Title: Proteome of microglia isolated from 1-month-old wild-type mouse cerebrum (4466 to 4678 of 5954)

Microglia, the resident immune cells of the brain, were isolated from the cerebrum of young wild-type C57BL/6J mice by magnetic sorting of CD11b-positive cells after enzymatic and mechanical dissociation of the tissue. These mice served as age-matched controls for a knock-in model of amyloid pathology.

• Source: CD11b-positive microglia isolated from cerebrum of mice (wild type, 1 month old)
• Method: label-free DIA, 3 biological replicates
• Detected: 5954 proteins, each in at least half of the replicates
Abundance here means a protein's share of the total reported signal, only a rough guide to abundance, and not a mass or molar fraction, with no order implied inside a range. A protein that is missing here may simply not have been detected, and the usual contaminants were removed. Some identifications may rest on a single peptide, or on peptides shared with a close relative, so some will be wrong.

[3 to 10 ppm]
{"gene": "Abcc1", "protein": "Multidrug resistance-associated protein 1"}
{"gene": "Abhd10", "protein": "Palmitoyl-protein thioesterase ABHD10, mitochondrial"}
{"gene": "Abhd11", "protein": "sn-1-specific diacylglycerol lipase ABHD11"}
{"gene": "Adprm", "protein": "Manganese-dependent ADP-ribose/CDP-alcohol diphosphatase"}
{"gene": "Agfg1", "protein": "Arf-GAP domain and FG repeat-containing protein 1"}
{"gene": "Agpat4", "protein": "1-acyl-sn-glycerol-3-phosphate acyltransferase delta"}
{"gene": "Alg1", "protein": "Chitobiosyldiphosphodolichol beta-mannosyltransferase"}
{"gene": "Anapc2", "protein": "Anaphase-promoting complex subunit 2"}
{"gene": "Anapc5", "protein": "Anaphase-promoting complex subunit 5"}
{"gene": "Ankrd40", "protein": "Ankyrin repeat domain-containing protein 40"}
{"gene": "Anln", "protein": "Anillin"}
{"gene": "Ap5b1", "protein": "AP-5 complex subunit beta-1"}
{"gene": "Apod", "protein": "Apolipoprotein D"}
{"gene": "Arb2a", "protein": "Cotranscriptional regulator ARB2A"}
{"gene": "Arl4c", "protein": "ADP-ribosylation factor-like protein 4C"}
{"gene": "Armt1", "protein": "Damage-control phosphatase ARMT1"}
{"gene": "Azi2", "protein": "5-azacytidine-induced protein 2"}
{"gene": "Bcat1", "protein": "Branched-chain-amino-acid aminotransferase, cytosolic"}
{"gene": "Bet1", "protein": "BET1 homolog"}
{"gene": "Bop1", "protein": "Ribosome biogenesis protein BOP1"}
{"gene": "Brap", "protein": "BRCA1-associated protein"}
{"gene": "Brd2", "protein": "Bromodomain-containing protein 2"}
{"gene": "C2cd2l", "protein": "Phospholipid transfer protein C2CD2L"}
{"gene": "Ca1", "protein": "Carbonic anhydrase 1"}
{"gene": "Cant1", "protein": "Soluble calcium-activated nucleotidase 1"}
{"gene": "Cav2", "protein": "Caveolin-2"}
{"gene": "Cc2d1a", "protein": "Coiled-coil and C2 domain-containing protein 1A"}
{"gene": "Ccdc51", "protein": "Mitochondrial potassium channel"}
{"gene": "Cdyl", "protein": "Chromodomain Y-like protein"}
{"gene": "Cetn3", "protein": "Centrin-3"}
{"gene": "Chchd5", "protein": "Coiled-coil-helix-coiled-coil-helix domain-containing protein 5"}
{"gene": "Clpb", "protein": "Mitochondrial disaggregase"}
{"gene": "Cluh", "protein": "Clustered mitochondria protein homolog"}
{"gene": "Cmtm4", "protein": "CKLF-like MARVEL transmembrane domain-containing protein 4"}
{"gene": "Cnn3", "protein": "Calponin-3"}
{"gene": "Cnot8", "protein": "CCR4-NOT transcription complex subunit 8"}
{"gene": "Cog2", "protein": "Conserved oligomeric Golgi complex subunit 2"}
{"gene": "Cops9", "protein": "COP9 signalosome complex subunit 9"}
{"gene": "Coro2b", "protein": "Coronin-2B"}
{"gene": "Cox20", "protein": "Cytochrome c oxidase assembly protein COX20, mitochondrial"}
{"gene": "Cox7a2l", "protein": "Cytochrome c oxidase subunit 7A2-like, mitochondrial"}
{"gene": "Csnk1e", "protein": "Casein kinase I isoform epsilon"}
{"gene": "Ctdp1", "protein": "RNA polymerase II subunit A C-terminal domain phosphatase"}
{"gene": "Cybb", "protein": "NADPH oxidase 2"}
{"gene": "Daam1", "protein": "Disheveled-associated activator of morphogenesis 1"}
{"gene": "Dbr1", "protein": "Lariat debranching enzyme"}
{"gene": "Ddx18", "protein": "ATP-dependent RNA helicase DDX18"}
{"gene": "Ddx47", "protein": "Probable ATP-dependent RNA helicase DDX47"}
{"gene": "Dennd1a", "protein": "DENN domain-containing protein 1A"}
{"gene": "Dennd1c", "protein": "DENN domain-containing protein 1C"}
{"gene": "Dpcd", "protein": "Protein DPCD"}
{"gene": "Dpy19l4", "protein": "Probable C-mannosyltransferase DPY19L4"}
{"gene": "Dram2", "protein": "DNA damage-regulated autophagy modulator protein 2"}
{"gene": "Dusp7", "protein": "Dual specificity protein phosphatase 7"}
{"gene": "Ecsit", "protein": "Evolutionarily conserved signaling intermediate in Toll pathway, mitochondrial"}
{"gene": "Eeig2", "protein": "EEIG family member 2"}
{"gene": "Efr3a", "protein": "Protein EFR3 homolog A"}
{"gene": "Etfrf1", "protein": "Electron transfer flavoprotein regulatory factor 1"}
{"gene": "Fam177a1", "protein": "Protein FAM177A1"}
{"gene": "Fam76a", "protein": "Protein FAM76A"}
{"gene": "Farp1", "protein": "FERM, ARHGEF and pleckstrin domain-containing protein 1"}
{"gene": "Fbxl15", "protein": "F-box/LRR-repeat protein 15"}
{"gene": "Fbxo2", "protein": "F-box only protein 2"}
{"gene": "Fgd4", "protein": "FYVE, RhoGEF and PH domain-containing protein 4"}
{"gene": "Fibp", "protein": "Acidic fibroblast growth factor intracellular-binding protein"}
{"gene": "Gabpb1", "protein": "GA-binding protein subunit beta-1"}
{"gene": "Get1", "protein": "Guided entry of tail-anchored proteins factor 1"}
{"gene": "Gipc2", "protein": "PDZ domain-containing protein GIPC2"}
{"gene": "Gja1", "protein": "Gap junction alpha-1 protein"}
{"gene": "Gldc", "protein": "Glycine dehydrogenase (decarboxylating), mitochondrial"}
{"gene": "Gng3", "protein": "Guanine nucleotide-binding protein G(I)/G(S)/G(O) subunit gamma-3"}
{"gene": "Golga3", "protein": "Golgin subfamily A member 3"}
{"gene": "Grk6", "protein": "G protein-coupled receptor kinase 6"}
{"gene": "Hbs1l", "protein": "HBS1-like protein"}
{"gene": "Hepacam", "protein": "Hepatic and glial cell adhesion molecule"}
{"gene": "Higd1a", "protein": "HIG1 domain family member 1A, mitochondrial"}
{"gene": "Higd2a", "protein": "HIG1 domain family member 2A"}
{"gene": "Hspa12b", "protein": "Heat shock 70 kDa protein 12B"}
{"gene": "Iba57", "protein": "Iron-sulfur cluster assembly factor IBA57, mitochondrial"}
{"gene": "Ifit2", "protein": "Interferon-induced protein with tetratricopeptide repeats 2"}
{"gene": "Ifrd1", "protein": "Interferon-related developmental regulator 1"}
{"gene": "Igsf8", "protein": "Immunoglobulin superfamily member 8"}
{"gene": "Jak2", "protein": "Tyrosine-protein kinase JAK2"}
{"gene": "Kdm3b", "protein": "Lysine-specific demethylase 3B"}
{"gene": "Kifbp", "protein": "KIF-binding protein"}
{"gene": "Leo1", "protein": "RNA polymerase-associated protein LEO1"}
{"gene": "Lrrc20", "protein": "Leucine-rich repeat-containing protein 20"}
{"gene": "Map2", "protein": "Microtubule-associated protein 2"}
{"gene": "Map3k3", "protein": "Mitogen-activated protein kinase kinase kinase 3"}
{"gene": "Map3k5", "protein": "Mitogen-activated protein kinase kinase kinase 5"}
{"gene": "Mbd2", "protein": "Methyl-CpG-binding domain protein 2"}
{"gene": "Me3", "protein": "NADP-dependent malic enzyme, mitochondrial"}
{"gene": "Med1", "protein": "Mediator of RNA polymerase II transcription subunit 1"}
{"gene": "Med24", "protein": "Mediator of RNA polymerase II transcription subunit 24"}
{"gene": "Mepce", "protein": "7SK snRNA methylphosphate capping enzyme"}
{"gene": "Mettl2", "protein": "tRNA N(3)-cytidine methyltransferase METTL2"}
{"gene": "Mical3", "protein": "[F-actin]-monooxygenase MICAL3"}
{"gene": "Micu1", "protein": "Calcium uptake protein 1, mitochondrial"}
{"gene": "Milr1", "protein": "Allergin-1"}
{"gene": "Mon1b", "protein": "Vacuolar fusion protein MON1 homolog B"}
{"gene": "Mrpl1", "protein": "Large ribosomal subunit protein uL1m"}
{"gene": "Mrpl10", "protein": "Large ribosomal subunit protein uL10m"}
{"gene": "Mrpl14", "protein": "Large ribosomal subunit protein uL14m"}
{"gene": "Mrpl16", "protein": "Large ribosomal subunit protein uL16m"}
{"gene": "Mrpl4", "protein": "Large ribosomal subunit protein uL4m"}
{"gene": "Mrps21", "protein": "Small ribosomal subunit protein bS21m"}
{"gene": "Mtpap", "protein": "Poly(A) RNA polymerase, mitochondrial"}
{"gene": "Mtres1", "protein": "Mitochondrial transcription rescue factor 1"}
{"gene": "Naa30", "protein": "N-alpha-acetyltransferase 30"}
{"gene": "Nanp", "protein": "N-acylneuraminate-9-phosphatase"}
{"gene": "Natd1", "protein": "Protein NATD1"}
{"gene": "Ndrg4", "protein": "Protein NDRG4"}
{"gene": "Nfia", "protein": "Nuclear factor 1 A-type"}
{"gene": "Ngly1", "protein": "Peptide-N(4)-(N-acetyl-beta-glucosaminyl)asparagine amidase"}
{"gene": "Nmd3", "protein": "60S ribosomal export protein NMD3"}
{"gene": "Nt5dc1", "protein": "5'-nucleotidase domain-containing protein 1"}
{"gene": "Ociad2", "protein": "OCIA domain-containing protein 2"}
{"gene": "Ocrl", "protein": "Inositol polyphosphate 5-phosphatase OCRL"}
{"gene": "Otud7b", "protein": "OTU domain-containing protein 7B"}
{"gene": "Ovca2", "protein": "Esterase OVCA2"}
{"gene": "P33monox", "protein": "Putative monooxygenase p33MONOX"}
{"gene": "Palm", "protein": "Paralemmin-1"}
{"gene": "Parl", "protein": "Presenilin-associated rhomboid-like protein, mitochondrial"}
{"gene": "Pbrm1", "protein": "Protein polybromo-1"}
{"gene": "Pcid2", "protein": "PCI domain-containing protein 2"}
{"gene": "Pcyt2", "protein": "Ethanolamine-phosphate cytidylyltransferase"}
{"gene": "Pdcl", "protein": "Phosducin-like protein"}
{"gene": "Pdk2", "protein": "[Pyruvate dehydrogenase (acetyl-transferring)] kinase isozyme 2, mitochondrial"}
{"gene": "Pes1", "protein": "Pescadillo homolog"}
{"gene": "Phactr4", "protein": "Phosphatase and actin regulator 4"}
{"gene": "Pik3ca", "protein": "Phosphatidylinositol 4,5-bisphosphate 3-kinase catalytic subunit alpha isoform"}
{"gene": "Pitpnm1", "protein": "Membrane-associated phosphatidylinositol transfer protein 1"}
{"gene": "Plcb1", "protein": "1-phosphatidylinositol 4,5-bisphosphate phosphodiesterase beta-1"}
{"gene": "Plekhm2", "protein": "Pleckstrin homology domain-containing family M member 2"}
{"gene": "Pnn", "protein": "Pinin"}
{"gene": "Pnpla8", "protein": "Calcium-independent phospholipase A2-gamma"}
{"gene": "Pold3", "protein": "DNA polymerase delta subunit 3"}
{"gene": "Ppif", "protein": "Peptidyl-prolyl cis-trans isomerase F, mitochondrial"}
{"gene": "Ppp1r2", "protein": "Protein phosphatase inhibitor 2"}
{"gene": "Ptp4a1", "protein": "Protein tyrosine phosphatase type IVA 1"}
{"gene": "Pus10", "protein": "tRNA pseudouridine synthase Pus10"}
{"gene": "Q3UE31", "protein": "Uncharacterized protein KIAA0930 homolog"}
{"gene": "Rab4a", "protein": "Ras-related protein Rab-4A"}
{"gene": "Rad50", "protein": "DNA repair protein RAD50"}
{"gene": "Rap1gap2", "protein": "Rap1 GTPase-activating protein 2"}
{"gene": "Rbsn", "protein": "Rabenosyn-5"}
{"gene": "Rcn1", "protein": "Reticulocalbin-1"}
{"gene": "Relch", "protein": "RAB11-binding protein RELCH"}
{"gene": "Retreg2", "protein": "Reticulophagy regulator 2"}
{"gene": "Rfc3", "protein": "Replication factor C subunit 3"}
{"gene": "Rgl2", "protein": "Ral guanine nucleotide dissociation stimulator-like 2"}
{"gene": "Rhbdd2", "protein": "Rhomboid domain-containing protein 2"}
{"gene": "Rhoq", "protein": "Rho-related GTP-binding protein RhoQ"}
{"gene": "Riox2", "protein": "Ribosomal oxygenase 2"}
{"gene": "Rnf123", "protein": "E3 ubiquitin-protein ligase RNF123"}
{"gene": "Rnf135", "protein": "E3 ubiquitin-protein ligase RNF135"}
{"gene": "Rprd1a", "protein": "Regulation of nuclear pre-mRNA domain-containing protein 1A"}
{"gene": "Rusf1", "protein": "RUS family member 1"}
{"gene": "Sardh", "protein": "Sarcosine dehydrogenase, mitochondrial"}
{"gene": "Sarm1", "protein": "NAD(+) hydrolase SARM1"}
{"gene": "Sars2", "protein": "Serine--tRNA ligase, mitochondrial"}
{"gene": "Saysd1", "protein": "SAYSvFN domain-containing protein 1"}
{"gene": "Scly", "protein": "Selenocysteine lyase"}
{"gene": "Senp7", "protein": "Sentrin-specific protease 7"}
{"gene": "Sfr1", "protein": "Swi5-dependent recombination DNA repair protein 1 homolog"}
{"gene": "Sirt3", "protein": "NAD-dependent protein deacetylase sirtuin-3"}
{"gene": "Slc17a6", "protein": "Vesicular glutamate transporter 2"}
{"gene": "Slc2a8", "protein": "Solute carrier family 2, facilitated glucose transporter member 8"}
{"gene": "Slc46a1", "protein": "Proton-coupled folate transporter"}
{"gene": "Slc9a7", "protein": "Sodium/hydrogen exchanger 7"}
{"gene": "Smad4", "protein": "Mothers against decapentaplegic homolog 4"}
{"gene": "Smarcc1", "protein": "SWI/SNF complex subunit SMARCC1"}
{"gene": "Smg1", "protein": "Serine/threonine-protein kinase SMG1"}
{"gene": "Spg11", "protein": "Spatacsin"}
{"gene": "Stat2", "protein": "Signal transducer and activator of transcription 2"}
{"gene": "Stx18", "protein": "Syntaxin-18"}
{"gene": "Surf6", "protein": "Surfeit locus protein 6"}
{"gene": "Svip", "protein": "Small VCP/p97-interacting protein"}
{"gene": "Sycp2", "protein": "Synaptonemal complex protein 2"}
{"gene": "Tbc1d23", "protein": "TBC1 domain family member 23"}
{"gene": "Tbl1x", "protein": "F-box-like/WD repeat-containing protein TBL1X"}
{"gene": "Terf2ip", "protein": "Telomeric repeat-binding factor 2-interacting protein 1"}
{"gene": "Tfeb", "protein": "Transcription factor EB"}
{"gene": "Thoc5", "protein": "THO complex subunit 5 homolog"}
{"gene": "Tm9sf1", "protein": "Transmembrane 9 superfamily member 1"}
{"gene": "Tmem245", "protein": "Transmembrane protein 245"}
{"gene": "Tmf1", "protein": "TATA element modulatory factor"}
{"gene": "Tmlhe", "protein": "Trimethyllysine dioxygenase, mitochondrial"}
{"gene": "Tnip1", "protein": "TNFAIP3-interacting protein 1"}
{"gene": "Tomm40l", "protein": "Mitochondrial import receptor subunit TOM40B"}
{"gene": "Triap1", "protein": "TP53-regulated inhibitor of apoptosis 1"}
{"gene": "Trim21", "protein": "E3 ubiquitin-protein ligase TRIM21"}
{"gene": "Trim26", "protein": "Tripartite motif-containing protein 26"}
{"gene": "Trmt61a", "protein": "tRNA (adenine(58)-N(1))-methyltransferase catalytic subunit TRMT61A"}
{"gene": "Tsr1", "protein": "Pre-rRNA-processing protein TSR1 homolog"}
{"gene": "Tssc4", "protein": "U5 small nuclear ribonucleoprotein TSSC4"}
{"gene": "Ttc39b", "protein": "Tetratricopeptide repeat protein 39B"}
{"gene": "Ubap2", "protein": "Ubiquitin-associated protein 2"}
{"gene": "Ube2o", "protein": "(E3-independent) E2 ubiquitin-conjugating enzyme UBE2O"}
{"gene": "Ube3b", "protein": "Ubiquitin-protein ligase E3B"}
{"gene": "Unc13d", "protein": "Protein unc-13 homolog D"}
{"gene": "Ush2A", "protein": "Usherin"}
{"gene": "Usp48", "protein": "Ubiquitin carboxyl-terminal hydrolase 48"}
{"gene": "Vti1a", "protein": "Vesicle transport through interaction with t-SNAREs homolog 1A"}
{"gene": "Wdr6", "protein": "tRNA (34-2'-O)-methyltransferase regulator WDR6"}
{"gene": "Wfs1", "protein": "Wolframin"}
{"gene": "Xpo4", "protein": "Exportin-4"}
{"gene": "Yipf3", "protein": "Protein YIPF3"}
{"gene": "Yipf6", "protein": "Protein YIPF6"}
{"gene": "Zdhhc3", "protein": "Palmitoyltransferase ZDHHC3"}
{"gene": "Zfand6", "protein": "AN1-type zinc finger protein 6"}
{"gene": "Zfyve26", "protein": "Zinc finger FYVE domain-containing protein 26"}
{"gene": "Znf598", "protein": "E3 ubiquitin-protein ligase ZNF598"}